Mus musculus Psmd6 (26S proteasome non-ATPase regulatory subunit 6) (entries 1 to 229 of 459)

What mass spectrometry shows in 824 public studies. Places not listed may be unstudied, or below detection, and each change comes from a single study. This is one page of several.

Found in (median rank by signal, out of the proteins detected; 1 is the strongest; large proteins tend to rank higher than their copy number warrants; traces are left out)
• mini-oocytes: #220 of 6000 (1 study)
• lung fibroblasts: #330 of 7100 (1 study)
• N9 microglia: #330 of 6300 (1 study)
• NSC-34 cells: #340 of 6300 (1 study)
• activated splenocytes: #310 of 5000 (1 study)
• B16 cells: #330 of 5600 (1 study)
• somites: #420 of 7500 (1 study)
• anterior presomitic mesoderm: #420 of 7500 (1 study)
• Th2 cells: #430 of 7200 (2 studies, 360 to 490)
• activated CD4+ T cells: #350 of 4600 (2 studies, 250 to 450)
• posterior presomitic mesoderm: #440 of 7400 (1 study)
• primary neurons: #510 of 9200 (1 study)
• B16-F10 cells: #460 of 7400 (1 study)
• pancreatic cancer organoids: #400 of 5100 (1 study)
• LM3 cells: #420 of 5800 (1 study)
• embryo head: #480 of 7400 (1 study)
• jejunum: #420 of 5400 (3 studies, 310 to 2200)
• lymph node T cells: #490 of 7000 (1 study)
• LLC cells: #440 of 5500 (1 study)
• MH22a cells: #480 of 6300 (1 study)
• T-cell blasts: #390 of 4100 (1 study)
• neocortex: #440 of 5100 (1 study)
• gastruloids: #440 of 5000 (1 study)
• lens fiber cells: #310 of 2300 (1 study)
• activated B cells: #570 of 7800 (2 studies, 470 to 660)
• reticulocytes: #290 of 2000 (1 study)
• MutuDC cells: #530 of 6400 (1 study)
• preosteoclasts: #500 of 5600 (1 study)
• skin fibroblasts: #500 of 5400 (1 study)
• nucleus pulposus: #450 of 4300 (1 study)
• cortical thymic epithelial cells: #370 of 2900 (1 study)
• muscle satellite cells: #360 of 2700 (1 study)
• C2C12 cells: #550 of 6100 (2 studies, 360 to 750)
• spermatogonia: #550 of 5900 (2 studies, 470 to 620)
• primary myoblasts: #510 of 5000 (2 studies, 420 to 600)
• blood progenitor cells: #650 of 8300 (1 study)
• pericytes: #510 of 5000 (1 study)
• cancer-associated fibroblasts: #540 of 5500 (1 study)
• retinal progenitor cells: #510 of 4700 (1 study)
• round spermatids: #580 of 6100 (2 studies, 460 to 690)
• Ba/F3 cells: #520 of 4900 (3 studies, 400 to 650)
• fibroblasts: #590 of 6400 (2 studies, 570 to 610)
• cortical neurons (Mus musculus with West Nile virus): #520 of 4800 (1 study)
• GT1-7 cells: #450 of 3700 (1 study)
• neuroblastoma tumor: #680 of 8200 (2 studies, 630 to 720)
• cytotoxic T cells: #600 of 6600 (5 studies, 560 to 810)
• head: #570 of 5800 (1 study)
• MPC3 cells: #380 of 2500 (1 study)
• lung adenocarcinoma cells: #560 of 5500 (1 study)
• bone marrow pro/pre-B cells: #490 of 4200 (1 study)
• lens: #420 of 3100 (2 studies, 390 to 460)
• bone marrow inflammatory monocytes: #630 of 6700 (1 study)
• spinal cord stem cell cultures: #540 of 4900 (1 study)
• sperm: #500 of 4200 (3 studies, 390 to 510)
• CD8+ T cells: #620 of 6500 (15 studies, middle half 570 to 720)
• bEnd.3 cells: #570 of 5300 (2 studies, 520 to 610)
• NIH-3T3 cells: #510 of 4300 (9 studies, middle half 420 to 570)
• embryonic stem cells: #550 of 4900 (26 studies, middle half 440 to 730)
• embryonic cerebral cortex: #620 of 6200 (2 studies, 510 to 720)
• small cell lung cancer cells: #590 of 5700 (1 study)
• iKras PDAC cells: #560 of 5100 (1 study)
• testis: #570 of 5200 (9 studies, middle half 500 to 730)
• CLU177 cells: #510 of 4100 (1 study)
• hippocampal neurons: #680 of 7300 (2 studies, 600 to 770)
• calvarial osteoblasts: #560 of 4800 (1 study)
• rectus femoris muscle: #410 of 2700 (1 study)
• cortical cultures (Mus musculus with Human alphaherpesvirus 1): #510 of 4100 (1 study)
• spinal cord neural stem cells: #590 of 5400 (1 study)
• BV-2 cells: #630 of 6000 (5 studies, 540 to 800)
• T cells: #640 of 6100 (3 studies, 270 to 810)
• spleen B cells: #630 of 5900 (2 studies, 550 to 700)
• glomeruli: #810 of 9700 (1 study)
• neural progenitor cells: #400 of 2400 (3 studies, 340 to 620)
• lung tumor: #580 of 5000 (2 studies, 450 to 720)
• forebrain excitatory neurons: #560 of 4700 (1 study)
• spermatocytes: #690 of 7000 (1 study)
• Pfa1 cells: #530 of 4100 (1 study)
• spleen T cells: #480 of 3300 (1 study)
• tail tendon: #410 of 2300 (1 study)
• immortalized bone marrow-derived macrophages: #570 of 4400 (5 studies, 330 to 720)
• J774A.1 cells: #660 of 5900 (1 study)
• Hoxb8-FL cells: #440 of 2600 (1 study)
• AML cells: #650 of 5600 (1 study)
• CD4+ T cells: #710 of 6600 (8 studies, middle half 610 to 760)
• thymus: #770 of 7800 (3 studies, 460 to 1000)
• cultured microglia: #740 of 7000 (1 study)
• Th17 cells: #600 of 4600 (2 studies, 570 to 630)
• hematopoietic progenitor cells: #720 of 6600 (1 study)
• tenocytes: #710 of 6200 (1 study)
• oocytes and preimplantation embryos: #460 of 2600 (1 study)
• cortico-hippocampal neurons: #560 of 3800 (1 study)
• cortical astrocytes: #560 of 3900 (2 studies, 310 to 820)
• spinal cord macrophages: #840 of 8400 (1 study)
• diaphragm: #720 of 6100 (1 study)
• hepatoma cells: #860 of 8600 (1 study)
• NCU10K cells: #560 of 3600 (1 study)
• blood basophils: #560 of 3700 (1 study)
• RAW264.7 cells: #670 of 5100 (4 studies, 160 to 1200)
• cortical cultures: #610 of 4200 (1 study)
• hematopoietic stem cells: #660 of 4900 (2 studies, 590 to 720)
• B cells: #730 of 6000 (3 studies, 640 to 1900)
• Hoxb8-derived macrophages: #680 of 5100 (2 studies, 610 to 750)
• pre-B cells: #530 of 3000 (2 studies, 410 to 650)
• C2C12 myotubes: #600 of 3700 (4 studies, 400 to 790)
• embryonic fibroblasts: #680 of 4800 (26 studies, middle half 490 to 790)
• BMA3.1A7 cells: #730 of 5500 (1 study)
• reprogrammed hepatocytes: #610 of 3800 (1 study)
• midbrain: #710 of 5100 (1 study)
• cardiac endothelial cells: #460 of 2100 (1 study)
• paw skin: #830 of 6900 (2 studies, 830 to 840)
• neural stem cells: #600 of 3600 (4 studies, 460 to 720)
• inhibitory forebrain neurons: #620 of 3800 (1 study)
• spleen: #790 of 6100 (13 studies, middle half 530 to 1100)
• podocytes: #760 of 5500 (2 studies, 710 to 820)
• ileum: #650 of 3800 (2 studies, 370 to 920)
• embryo: #770 of 5400 (2 studies, 720 to 820)
• Neuro-2a cells: #880 of 6900 (3 studies, 340 to 1000)
• kidney medullary cells: #680 of 4200 (1 study)
• mIMCD-3 cells: #750 of 5100 (2 studies, 660 to 850)
• peripheral nerve: #570 of 2900 (1 study)
• cortical neurons: #740 of 4900 (9 studies, middle half 520 to 830)
• lung tumor-derived cells: #450 of 1800 (1 study)
• marginal zone B cells: #750 of 4900 (1 study)
• splenic marginal zone B cells: #750 of 4900 (1 study)
• dorsal root ganglion: #950 of 7900 (3 studies, 630 to 1200)
• ovary: #900 of 6900 (2 studies, 670 to 1100)
• pancreatic cancer cells: #920 of 7100 (1 study)
• naive CD4+ T cells: #650 of 3500 (4 studies, 390 to 740)
• preCFU-E bone marrow progenitors: #740 of 4400 (1 study)
• pancreatic epithelial cells: #810 of 5400 (1 study)
• superior mesenteric artery: #550 of 2400 (1 study)
• CGR8 cells: #870 of 6000 (1 study)
• Hoxb8 progenitor cells: #780 of 4800 (1 study)
• femur: #900 of 6200 (1 study)
• immortalized macrophages: #670 of 3400 (2 studies, 550 to 790)
• abscess interface (Mus musculus with Staphylococcus aureus): #540 of 2200 (1 study)
• AML12 cells: #740 of 4100 (3 studies, 620 to 760)
• late 1-cell embryo: #840 of 5200 (2 studies, 600 to 1100)
• forearm bone: #920 of 6400 (1 study)
• skeletal muscle fibers: #470 of 1700 (2 studies, 420 to 520)
• lymph node fibroblastic reticular cells: #610 of 2800 (1 study)
• bone marrow-derived macrophages: #760 of 4300 (12 studies, middle half 660 to 840)
• neural retina: #920 of 6200 (2 studies, 700 to 1100)
• late 2-cell embryo: #850 of 5200 (2 studies, 610 to 1100)
• E0771 cells: #910 of 6000 (1 study)
• blastocyst: #760 of 4200 (5 studies, 560 to 880)
• lung neutrophils: #740 of 4000 (2 studies, 660 to 830)
• natural killer cells: #800 of 4600 (2 studies, 450 to 1100)
• cortical GFP-negative cells: #740 of 3900 (2 studies, 620 to 860)
• osteoclasts: #690 of 3400 (1 study)
• macrophages: #880 of 5500 (2 studies, 760 to 1000)
• pancreatic islets: #900 of 5700 (6 studies, 320 to 1100)
• kidney tubules: #930 of 6100 (2 studies, 780 to 1100)
• pelvis: #930 of 6100 (1 study)
• muscle: #710 of 3500 (2 studies, 640 to 780)
• MEF cells: #870 of 5100 (1 study)
• muscle-tendon junction: #710 of 3400 (1 study)
• granulosa cells: #690 of 3200 (1 study)
• mast cells: #980 of 6600 (1 study)
• soleus muscle: #820 of 4500 (6 studies, 470 to 1000)
• calvaria: #820 of 4600 (1 study)
• bone marrow neutrophils: #780 of 4000 (3 studies, 570 to 1500)
• cardiac outflow tract: #970 of 6200 (1 study)
• pancreas: #1000 of 7000 (3 studies, 620 to 1300)
• distal colon: #950 of 6000 (1 study)
• flexor digitorum brevis muscle: #500 of 1700 (1 study)
• extensor digitorum longus muscle: #720 of 3400 (2 studies, 550 to 880)
• intestinal crypts: #790 of 4100 (1 study)
• leukemia stem cells: #970 of 6100 (2 studies, 930 to 1000)
• MII oocytes: #900 of 5200 (3 studies, 660 to 1300)
• fetal liver HSPCs: #770 of 3800 (1 study)
• Hepa 1-6 cells: #980 of 6100 (2 studies, 650 to 1300)
• frontal cortex: #930 of 5400 (2 studies, 620 to 1200)
• glomerular endothelial cells: #810 of 4000 (1 study)
• oocytes: #580 of 2000 (7 studies, 350 to 990)
• alveolar macrophages: #810 of 4000 (1 study)
• full-grown oocytes: #730 of 3200 (2 studies, 420 to 1000)
• forepaw: #760 of 3500 (1 study)
• forebrain: #1100 of 7600 (1 study)
• thalamus: #1200 of 8800 (1 study)
• naive CD8+ T cells: #890 of 4700 (2 studies, 700 to 1100)
• alveolar type 2 cells: #790 of 3700 (1 study)
• microglia: #980 of 5600 (10 studies, middle half 780 to 1100)
• bone marrow: #880 of 4400 (4 studies, 500 to 1100)
• thoracic aorta: #1200 of 7900 (1 study)
• mesangial cells: #780 of 3500 (1 study)
• intestinal organoids: #900 of 4600 (3 studies, 610 to 1100)
• liver: #920 of 4800 (91 studies, middle half 740 to 1200)
• kidney abscess (Mus musculus with Staphylococcus aureus): #620 of 2100 (1 study)
• small intestine: #1000 of 6000 (2 studies, 1000 to 1100)
• embryonic heart ventricle: #300 of 500 (1 study)
• kidney: #970 of 5100 (25 studies, middle half 910 to 1200)
• proximal colon: #1100 of 5900 (1 study)
• germinal vesicle oocytes: #840 of 3800 (2 studies, 650 to 1000)
• γδT17 cells: #1100 of 6100 (1 study)
• intestine: #1200 of 7600 (3 studies, 700 to 2400)
• back skin: #840 of 3600 (1 study)
• preMegE bone marrow progenitors: #910 of 4200 (1 study)
• astrocytes: #1200 of 6800 (2 studies, 780 to 1500)
• quadriceps muscle: #780 of 3100 (3 studies, 600 to 1100)
• 3T3-L1 adipocytes: #770 of 3000 (1 study)
• activated T cells: #680 of 2300 (1 study)
• IMG microglial cells: #1300 of 7700 (2 studies, 1200 to 1300)
• hypothalamus: #1000 of 5000 (8 studies, middle half 770 to 1300)
• prefrontal cortex: #1100 of 5600 (4 studies, 710 to 1500)
• small intestine epithelium: #940 of 4200 (2 studies, 670 to 1200)
• hepatocytes: #910 of 3900 (5 studies, 420 to 3300)
• peritoneal exudate cells: #1000 of 4700 (1 study)
• mixed forebrain culture: #840 of 3300 (1 study)
• bone marrow-derived dendritic cells: #780 of 2900 (2 studies, 550 to 1000)
• C2C12 myoblasts: #610 of 1700 (1 study)
• bone marrow monocytes: #940 of 4100 (1 study)
• splenic red pulp macrophages: #1200 of 6400 (1 study)
• gonadal white adipocytes: #1300 of 7600 (1 study)
• colon (Mus musculus with Citrobacter rodentium): #1000 of 4700 (1 study)
• blood myeloid cells: #1100 of 6000 (1 study)
• left atrium: #1100 of 5300 (2 studies, 960 to 1200)
• heart left ventricle: #800 of 2900 (7 studies, 580 to 1100)
• liver sinusoidal endothelial cells: #1200 of 6500 (1 study)
• peritoneal macrophages: #1200 of 6800 (1 study)
• peritoneal mast cells: #1000 of 4700 (1 study)
• morula: #750 of 2400 (4 studies, 600 to 840)
• brain: #1100 of 5000 (43 studies, middle half 860 to 1300)
• right atrium: #1100 of 5500 (2 studies, 1100 to 1200)
• RIL-175 cells: #670 of 1900 (1 study)
• CT26 cells: #710 of 2100 (1 study)
• hippocampal CA pyramidal cell layer: #950 of 3800 (1 study)
• cerebellum: #930 of 3600 (11 studies, middle half 780 to 1400)
• pluripotent stem cells: #1300 of 7000 (1 study)